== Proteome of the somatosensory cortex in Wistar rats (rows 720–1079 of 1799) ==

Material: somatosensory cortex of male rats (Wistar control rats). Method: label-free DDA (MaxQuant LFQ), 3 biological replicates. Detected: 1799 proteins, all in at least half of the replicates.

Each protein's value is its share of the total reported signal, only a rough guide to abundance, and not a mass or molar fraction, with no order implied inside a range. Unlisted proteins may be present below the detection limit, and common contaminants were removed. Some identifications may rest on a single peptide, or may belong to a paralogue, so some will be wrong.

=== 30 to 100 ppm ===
* Abi2 Abl-interactor 2
* Acad9 Complex I assembly factor ACAD9, mitochondrial
* Acyp2 Acylphosphatase-2
* Adam23 ADAM metallopeptidase domain 23
* Adk Adenosine kinase
* Adsl Adenylosuccinate lyase
* Afg3l2 AFG3 like matrix AAA peptidase subunit 2
* Agl Glycogen debranching enzyme
* Ahnak AHNAK nucleoprotein
* Ahsa1 Activator of 90 kDa heat shock protein ATPase homolog 1
* Aifm1 Apoptosis-inducing factor 1, mitochondrial
* Ak4 Adenylate kinase 4, mitochondrial
* Ak5 Adenylate kinase isoenzyme 5
* Akap7 A-kinase anchor protein 7 isoforms delta and gamma
* Akr7a2 Aflatoxin B1 aldehyde reductase member 2
* Aldh1b1 Aldehyde dehydrogenase X, mitochondrial
* Aldh1l1 Cytosolic 10-formyltetrahydrofolate dehydrogenase
* Anxa11 Annexin
* Ap1m1/Ap1m2 AP-1 complex subunit mu-1
* Ap3m2 AP-3 complex subunit mu-2
* Apex1 DNA repair nuclease/redox regulator APEX1
* Apoo MICOS complex subunit
* Arhgap1 Rho GTPase activating protein 1
* Arhgef2 Rho guanine nucleotide exchange factor 2
* Arpc5 Actin-related protein 2/3 complex subunit 5
* Arrb1 Beta-arrestin-1
* Ascc3 Activating signal cointegrator 1 complex subunit 3
* Aspa Aspartoacylase
* Atp6v1f V-type proton ATPase subunit F
* Atp6v1g1 V-type proton ATPase subunit G
* B5DF65
* Blvra Biliverdin reductase A
* Bola2 BolA-like protein 2
* C1qbp Complement component 1 Q subcomponent-binding protein, mitochondrial
* C3 Complement C3
* Ca1 Carbonic anhydrase 1
* Cacna2d1 Voltage-dependent calcium channel subunit alpha-2/delta-1
* Cadm1 Cell adhesion molecule 1
* Cadm4 Cell adhesion molecule 4
* Camkk1 Calcium/calmodulin-dependent protein kinase kinase 1
* Cbs Cystathionine beta-synthase
* Cd200 OX-2 membrane glycoprotein
* Cdc37 Hsp90 co-chaperone Cdc37
* Cdk5 Cyclin-dependent kinase 5
* Celf2 CUGBP Elav-like family member 2
* Chchd3 Coiled-coil-helix-coiled-coil-helix domain containing 3
* Chordc1 Cysteine and histidine-rich domain-containing protein 1
* Clip2 CAP-Gly domain-containing linker protein 2
* Cnn3 Calponin-3
* Cntln Centlein
* Copb1 Coatomer subunit beta
* Cops2 COP9 signalosome complex subunit 2
* Cops3 COP9 signalosome complex subunit 3
* Cops5 COP9 signalosome complex subunit 5
* Cops6 COP9 signalosome complex subunit 6
* Coro1c Coronin
* Cox7a2l Cytochrome c oxidase subunit 7A2-like, mitochondrial
* Csnk2a1 Casein kinase II subunit alpha
* Csnk2b Casein kinase II subunit beta
* Cspg5 Chondroitin sulfate proteoglycan 5
* Ctnna2 Catenin alpha-2
* Ctnnb1 Catenin beta-1
* Ctsb Cathepsin B
* Cttn Src substrate cortactin
* Cul3 Cullin-3
* Cuta Protein CutA
* Cyfip1 Cytoplasmic FMR1-interacting protein
* D3Z8I7
* D3ZNQ6
* D3ZP47
* Dbnl Drebrin-like protein
* Dctn3 Dynactin 3-like 1
* Ddah2 Putative hydrolase DDAH2
* Ddb1 DNA damage-binding protein 1
* Ddx1 ATP-dependent RNA helicase DDX1
* Ddx19a RNA helicase
* Ddx39b/Ddx39a Spliceosome RNA helicase Ddx39b
* Dlg2 Disks large homolog 2
* Dlg4 Disks large homolog 4
* Dnaja2 DnaJ homolog subfamily A member 2
* Dync1i1 Cytoplasmic dynein 1 intermediate chain 1
* Dync1i2 Cytoplasmic dynein 1 intermediate chain 2
* Dync1li1 Cytoplasmic dynein 1 light intermediate chain 1
* Dynll1 Dynein light chain 1, cytoplasmic
* Eci1 Enoyl-CoA delta isomerase 1, mitochondrial
* Eci2 Enoyl-CoA delta isomerase 2
* Eef1b2 Elongation factor 1-beta
* Ehd1/Ehd2 EH domain-containing protein 1
* Eif1 Eukaryotic translation initiation factor 1
* Endod1 Endonuclease domain containing 1
* Epm2aip1 EPM2A interacting protein 1
* Epn1 Epsin-1
* Eprs1 Bifunctional glutamate/proline--tRNA ligase
* Eps15l1 Epidermal growth factor receptor pathway substrate 15-like 1
* Erp29 Endoplasmic reticulum resident protein 29
* Etfa Electron transfer flavoprotein subunit alpha, mitochondrial
* Etfb Electron transfer flavoprotein subunit beta
* Etfdh Electron transfer flavoprotein-ubiquinone oxidoreductase, mitochondrial
* Ezr Ezrin
* Fkbp2 peptidylprolyl isomerase
* Fkbp3 peptidylprolyl isomerase
* Fkbp4 Peptidyl-prolyl cis-trans isomerase FKBP4
* Fn3krp protein-ribulosamine 3-kinase
* Gabrb2 Gamma-aminobutyric acid receptor subunit beta-2
* Gars1 Glycine--tRNA ligase
* Gdap1 Ganglioside-induced differentiation-associated protein 1
* Get3 ATPase Get3
* Gfap Glial fibrillary acidic protein
* Glo1 Lactoylglutathione lyase
* Glrx Glutaredoxin-1
* GLTP Glycolipid transfer protein
* Gnaz Guanine nucleotide-binding protein G(z) subunit alpha
* Gng5 Guanine nucleotide-binding protein G(I)/G(S)/G(O) subunit gamma-5
* Gpd2 Glycerol-3-phosphate dehydrogenase, mitochondrial
* Gphn Gephyrin
* Gpr37l1 G-protein coupled receptor 37-like 1
* Grm3 Metabotropic glutamate receptor 3
* Grpel1 GrpE protein homolog 1, mitochondrial
* Gsk3a Glycogen synthase kinase-3 alpha
* Gsn Gelsolin
* Hacd3 Very-long-chain (3R)-3-hydroxyacyl-CoA dehydratase
* Hapln1 Hyaluronan and proteoglycan link protein 1
* Hars1 Histidine--tRNA ligase, cytoplasmic
* Hdgfl3 Hepatoma-derived growth factor-related protein 3
* Hebp1 Heme-binding protein 1
* Hepacam Hepatic and glial cell adhesion molecule
* Hint2 Histidine triad nucleotide binding protein 2
* Hk2/Hk3 Hexokinase-2
* Hmgcs1/Hmgcs2 Hydroxymethylglutaryl-CoA synthase, cytoplasmic
* Hmox2 Heme oxygenase 2
* Hnrnph2 Heterogeneous nuclear ribonucleoprotein H2
* Homer1 Homer protein homolog 1
* Hsd17b12 Very-long-chain 3-oxoacyl-CoA reductase
* Hsd17b4 Peroxisomal multifunctional enzyme type 2
* Hsdl2 Hydroxysteroid dehydrogenase-like protein 2
* Hyou1 Hypoxia up-regulated protein 1
* I6L9G6
* Idh1 Isocitrate dehydrogenase [NADP] cytoplasmic
* Ilf2 Interleukin enhancer-binding factor 2
* Ina Alpha-internexin
* Ipo5 Importin 5
* Ipo7 Importin 7
* Itpka/Itpkb Inositol-trisphosphate 3-kinase A
* Itpr1 Inositol 1,4,5-trisphosphate-gated calcium channel ITPR1
* Kif2a Kinesin-like protein KIF2A
* Klc1 Kinesin light chain 1
* Lamp1 Lysosome-associated membrane glycoprotein 1
* Lcmt1 Leucine carboxyl methyltransferase 1
* Lonp1 Lon protease homolog, mitochondrial
* Lrp1 Prolow-density lipoprotein receptor-related protein 1
* Lsamp Limbic system-associated membrane protein
* Lta4h Leukotriene A-4 hydrolase
* Lypla2 Acyl-protein thioesterase 2
* M0R776
* Madd MAP kinase-activating death domain protein
* Map1lc3b Microtubule-associated protein 1 light chain 3 beta
* Map2k4 Dual specificity mitogen-activated protein kinase kinase 4
* Mapk3 Mitogen-activated protein kinase 3
* Mat2a/Mat1a S-adenosylmethionine synthase isoform type-2
* Mat2b Methionine adenosyltransferase 2 subunit beta
* Matr3 Matrin-3
* Mcts1 Malignant T-cell-amplified sequence 1
* Mcu Calcium uniporter protein
* Me1 Malic enzyme
* Micos10 MICOS complex subunit Mic10
* Mpc2 Mitochondrial pyruvate carrier 2
* Mtch1 Mitochondrial carrier homolog 1
* Mthfd1 C-1-tetrahydrofolate synthase, cytoplasmic
* Mthfd1l Monofunctional C1-tetrahydrofolate synthase, mitochondrial
* Myl12b/Rlc-a/Myl9 Myosin regulatory light chain 12B
* Myl6 Myosin light polypeptide 6
* Naca Naca protein
* Naxd ATP-dependent (S)-NAD(P)H-hydrate dehydratase
* Naxe NAD(P)H-hydrate epimerase
* Ncan Neurocan core protein
* Ndrg1 Protein NDRG1
* Ndrg3 Protein NDRG3
* Ndrg4 Protein NDRG4
* Ndufb5 NADH dehydrogenase [ubiquinone] 1 beta subcomplex subunit 5, mitochondrial
* Ndufb7 NADH dehydrogenase [ubiquinone] 1 beta subcomplex subunit 7
* Ndufs8 NADH dehydrogenase [ubiquinone] iron-sulfur protein 8, mitochondrial
* Nebl Nebulette
* Nefm Neurofilament medium polypeptide
* Negr1 Neuronal growth regulator 1
* Nherf1 Na(+)/H(+) exchange regulatory cofactor NHE-RF1
* Nipsnap2 Glioblastoma amplified sequence
* Nmt1 Glycylpeptide N-tetradecanoyltransferase 1
* Nono Non-POU domain-containing octamer-binding protein
* Npm1 Nucleophosmin
* Nptx1 Neuronal pentraxin-1
* Nt5dc3 5'-nucleotidase domain containing 3
* Ntrk2 BDNF/NT-3 growth factors receptor
* Nudc Nuclear migration protein nudC
* Nudt2 Bis(5'-nucleosyl)-tetraphosphatase [asymmetrical]
* Nudt3 Diphosphoinositol polyphosphate phosphohydrolase 1
* O35357 Guanine nucleotide-binding protein subunit gamma
* Oat Ornithine aminotransferase, mitochondrial
* Oga Protein O-GlcNAcase
* Omg Oligodendrocyte-myelin glycoprotein
* P01836 Ig kappa chain C region, A allele
* Paics Bifunctional phosphoribosylaminoimidazole carboxylase/phosphoribosylaminoimidazole succinocarboxamide synthetase
* Pak3 Serine/threonine-protein kinase PAK 3
* Pck2 Phosphoenolpyruvate carboxykinase [GTP], mitochondrial
* Pdap1 28 kDa heat- and acid-stable phosphoprotein
* Pdcd6ip Programmed cell death 6-interacting protein
* Pde1b Dual specificity calcium/calmodulin-dependent 3',5'-cyclic nucleotide phosphodiesterase 1B
* Pfas Phosphoribosylformylglycinamidine synthase
* Pfdn5 Prefoldin subunit 5
* Pgd 6-phosphogluconate dehydrogenase, decarboxylating
* Pgls 6-phosphogluconolactonase
* Pgrmc1 Membrane-associated progesterone receptor component 1
* Pi4ka Phosphatidylinositol 4-kinase alpha
* Pin1 Peptidyl-prolyl cis-trans isomerase
* Pip4k2b Phosphatidylinositol 5-phosphate 4-kinase type-2 beta
* Pip5k1c Phosphatidylinositol 4-phosphate 5-kinase type-1 gamma
* Plpbp Pyridoxal phosphate homeostasis protein
* Pls3 Plastin-3
* Ppfia3 Liprin-alpha-3
* Ppib Peptidyl-prolyl cis-trans isomerase B
* Ppm1a Protein phosphatase 1A
* Ppp1ca Serine/threonine-protein phosphatase PP1-alpha catalytic subunit
* Ppp1r14a Protein phosphatase 1 regulatory subunit 14A
* Ppp2r5e Serine/threonine-protein phosphatase 2A 56 kDa regulatory subunit
* Prep Prolyl endopeptidase
* Prepl Prolyl endopeptidase-like
* Prkar2a cAMP-dependent protein kinase type II-alpha regulatory subunit
* Prkcd Protein kinase C delta type
* Prkcg Protein kinase C gamma type
* Prkcsh Glucosidase 2 subunit beta
* Prpsap2 Phosphoribosyl pyrophosphate synthase-associated protein 2
* Prrt2 Proline-rich transmembrane protein 2
* Psap Prosaposin
* Psma1 Proteasome subunit alpha type-1
* Psma4 Proteasome subunit alpha type-4
* Psma5 Proteasome subunit alpha type-5
* Psmb1 Proteasome subunit beta type-1
* Psmb3 Proteasome subunit beta type-3
* Psmb6 Proteasome subunit beta type-6
* Psmc1 26S proteasome regulatory subunit 4
* Psmc2 26S proteasome regulatory subunit 7
* Psmd1 26S proteasome non-ATPase regulatory subunit 1
* Psmd11 26S proteasome non-ATPase regulatory subunit 11
* Psmd12 26S proteasome non-ATPase regulatory subunit 12
* Psmd13 26S proteasome non-ATPase regulatory subunit 13
* Psmd2 26S proteasome non-ATPase regulatory subunit 2
* Psmd6 26S proteasome non-ATPase regulatory subunit 6
* Psmd7 Proteasome 26S subunit, non-ATPase 7
* Ptgr2 Prostaglandin reductase 2
* Ptk2b Protein-tyrosine kinase 2-beta
* Ptma Prothymosin alpha
* Purb Transcriptional regulator protein Pur-beta
* Q5U2S7
* Q6AY58
* Rab18 Ras-related protein Rab-18
* Rab35 Ras-related protein Rab-35
* Rab3b Ras-related protein Rab-3B
* Rab5a Ras-related protein Rab-5A
* Rap1a Ras-related protein Rap-1A
* Rap1gap Rap1 GTPase-activating protein
* Rap2b Ras-related protein Rap-2b
* Rapgef2 Rap guanine nucleotide exchange factor 2
* Relch RAB11-binding protein RELCH
* Rgs6 Regulator of G-protein signaling 6
* Rheb GTP-binding protein Rheb
* Rnh1 Ribonuclease inhibitor
* Rnpep Aminopeptidase B
* Rock2/Rock1 Rho-associated protein kinase 2
* Rogdi Protein rogdi homolog
* Rpl10 Large ribosomal subunit protein uL16
* Rpl11 Large ribosomal subunit protein uL5
* Rpl12 Large ribosomal subunit protein uL11
* Rpl13 Large ribosomal subunit protein eL13
* Rpl24 Large ribosomal subunit protein eL24
* Rpl27 Large ribosomal subunit protein eL27
* Rpl27a Large ribosomal subunit protein uL15
* Rpl3 Large ribosomal subunit protein uL3
* Rpl30 Large ribosomal subunit protein eL30
* Rpl32 Large ribosomal subunit protein eL32
* Rpl7 Large ribosomal subunit protein uL30
* Rpl7a Large ribosomal subunit protein eL8
* Rplp0 Large ribosomal subunit protein uL10
* Rps10 Small ribosomal subunit protein eS10
* Rps11 Small ribosomal subunit protein uS17
* Rps16 Small ribosomal subunit protein uS9
* Rps23 Small ribosomal subunit protein uS12
* Rps4x Small ribosomal subunit protein eS4
* Rps6 Small ribosomal subunit protein eS6
* Rps7 Small ribosomal subunit protein eS7
* Rps9 Small ribosomal subunit protein uS4
* Rpsa Small ribosomal subunit protein uS2
* Rras2 RAS related 2
* Rtcb RNA-splicing ligase RtcB homolog
* Sar1a small monomeric GTPase
* Sars1 Serine--tRNA ligase, cytoplasmic
* Scarb2 Lysosome membrane protein 2
* Sccpdh Saccharopine dehydrogenase-like oxidoreductase
* Scn2a/Scn3a/Scn9a/… Sodium channel protein type 2 subunit alpha
* Scp2 Sterol carrier protein 2
* Sec14l2 SEC14-like protein 2
* Sec23a Protein transport protein SEC23
* Sec31a Protein transport protein Sec31A
* Sfnl1 Similar to 14-3-3 protein sigma
* Sfpq Splicing factor proline/glutamine rich (Polypyrimidine tract binding protein associated)
* Sfxn5 Sideroflexin-5
* Sgtb Small glutamine-rich tetratricopeptide repeat-containing protein beta
* Sh3bgrl2 SH3 domain-binding glutamic acid-rich-like protein
* Sh3gl1 Endophilin-A2
* Slc12a2 Na-K-Cl cotransporter
* Slc17a7 Vesicular glutamate transporter 1
* Slc32a1 Vesicular inhibitory amino acid transporter
* Slc38a3 Sodium-coupled neutral amino acid transporter 3
* Slc44a1 Choline transporter-like protein 1
* Slc6a11 Sodium- and chloride-dependent GABA transporter 3
* Slc6a17 Sodium-dependent neutral amino acid transporter SLC6A17
* Slc8a1 Sodium/calcium exchanger 1
* Snx2 Sorting nexin-2
* Snx3 Sorting nexin-3
* Srcin1 SRC kinase signaling inhibitor 1
* Srr Serine racemase
* Stam2 Signal transducing adapter molecule 2
* Stoml2 Stomatin-like protein 2, mitochondrial
* Strap Serine-threonine kinase receptor-associated protein
* Stx12 Syntaxin-12
* Sub1 Activated RNA polymerase II transcriptional coactivator p15
* Suclg2 Succinate--CoA ligase [GDP-forming] subunit beta, mitochondrial
* Sugt1 Protein SGT1 homolog
* Syn3 Synapsin-3
* Syncrip Heterogeneous nuclear ribonucleoprotein Q
* Synpr Synaptoporin
* Syt2 Synaptotagmin-2
* Tars1 Threonine--tRNA ligase 1, cytoplasmic
* Tfg TRK-fused gene protein
* Thop1 Thimet oligopeptidase
* Thy1 Thy-1 membrane glycoprotein
* Timm9 Mitochondrial import inner membrane translocase subunit Tim9
* Tmed10 Transmembrane emp24 domain-containing protein 10
* Tmod2 Tropomodulin-2
* Tmx4 Thioredoxin-related transmembrane protein 4
* Tpd52 Tumor protein D52
* Tpm1 Tropomyosin alpha isoform
* Trap1 Heat shock protein 75 kDa, mitochondrial
* Ttr Transthyretin
* Ttyh1 Protein tweety homolog 1
* Twf1 Twinfilin-1
* Twf2 Twinfilin actin-binding protein 2
* Ube2d2/Ube2d3/Ube2d2b Ubiquitin-conjugating enzyme E2 D2
* Ube2o Ubiquitin-conjugating enzyme E2O
* Ube2v2 Ubiquitin-conjugating enzyme E2 variant 2
* Ugp2 UTP--glucose-1-phosphate uridylyltransferase
* Uqcrq Cytochrome b-c1 complex subunit 8
* Usp14 Ubiquitin carboxyl-terminal hydrolase
* Usp9x ubiquitinyl hydrolase 1
* Vat1 Synaptic vesicle membrane protein VAT-1 homolog
* Vcl Vinculin
* Vps26b VPS26 retromer complex component B
* Vps29 Vacuolar protein sorting-associated protein 29
* Vps50 Syndetin
* Wasf1 Actin-binding protein WASF1
* Wbp2 WW domain-binding protein 2
* Xpo1 Exportin-1